Homo sapiens Coiled-coil domain-containing protein 73 (CCDC73)

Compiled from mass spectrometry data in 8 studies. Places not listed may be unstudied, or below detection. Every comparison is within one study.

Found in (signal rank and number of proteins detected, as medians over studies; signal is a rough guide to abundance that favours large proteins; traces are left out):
- chorionic villi; rank 990 of 1500 (1 study)
- SCC61 cells; rank 1600 of 3300 (1 study)
- testis; rank 1400 of 2000 (1 study)
- SQ20B cells; rank 2100 of 3200 (1 study)
- JSQ-3 cells; rank 2200 of 3300 (1 study)

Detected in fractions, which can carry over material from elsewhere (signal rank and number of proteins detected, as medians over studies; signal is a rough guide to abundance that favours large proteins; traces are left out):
- T47D cells, mitochondria; rank 460 of 2100 (1 study)
- MDA-MB-231 cells, mitochondria; rank 480 of 2100 (1 study)

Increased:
- day 1 vs day 0 of neuronal differentiation [H9 human embryonic stem cells differentiating into induced neurons by NGN2 induction]: 1.5-fold (n=2)
- day 2 vs day 0 of neuronal differentiation [H9 human embryonic stem cells differentiating into induced neurons by NGN2 induction]: 1.4-fold (n=2)
- day 4 vs day 0 of neuronal differentiation [H9 human embryonic stem cells differentiating into induced neurons by NGN2 induction]: 1.6-fold (n=2)
- day 6 vs day 0 of neuronal differentiation [H9 human embryonic stem cells differentiating into induced neurons by NGN2 induction]: 1.8-fold (n=2)
- day 12 vs day 0 of neuronal differentiation [H9 human embryonic stem cells differentiating into induced neurons by NGN2 induction]: 1.5-fold (n=2)
- day 60 vs day 5 of maturation, wild type [human iPSC-derived cardiomyocytes]: 2.8-fold (n=3)
- day 60 vs day 5 of maturation, cTnC D65A mutant [human iPSC-derived cardiomyocytes]: 5.3-fold (n=3)
- IFN-γ (48 h) vs no IFN-γ, both with negative control siRNA [human NCI-H1944 lung adenocarcinoma cells]: 1.4-fold (n=3)

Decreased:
- 14 days of differentiation (PBS) vs undifferentiated [human neural stem cells differentiated in culture for 14 days vs human neural stem cells in culture]: quantified only in undifferentiated (n=3)